TG 12:0_18:2_18:2

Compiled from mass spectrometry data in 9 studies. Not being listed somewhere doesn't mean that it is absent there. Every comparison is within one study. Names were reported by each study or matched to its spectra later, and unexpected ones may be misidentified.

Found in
- blood plasma (Homo sapiens)	1 study
- MIA PaCa-2 cells (Homo sapiens)	1 study
- PANC-1 cells (Homo sapiens)	1 study
- adrenal gland (Mus musculus)	1 study
- brown adipose tissue (Mus musculus)	1 study
- skeletal muscle (Mus musculus)	1 study
- white adipose tissue (Mus musculus)	1 study
- retina (Mus musculus)	1 study
- blood serum (Mus musculus)	1 study
- adipose tissue (Mus musculus)	1 study
- blood plasma (Mus musculus)	1 study
- heart (Mus musculus)	1 study
- gastrocnemius muscle (Rattus norvegicus)	1 study
- heart (Rattus norvegicus)	1 study
- lung (Rattus norvegicus)	1 study

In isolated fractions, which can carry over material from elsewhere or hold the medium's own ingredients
- heart, mitochondria (Mus musculus)	1 study

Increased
- Fads2 knockout vs wild type — skeletal muscle of 8-10 week old male C57BL/6J mice — 1.7× (n=3)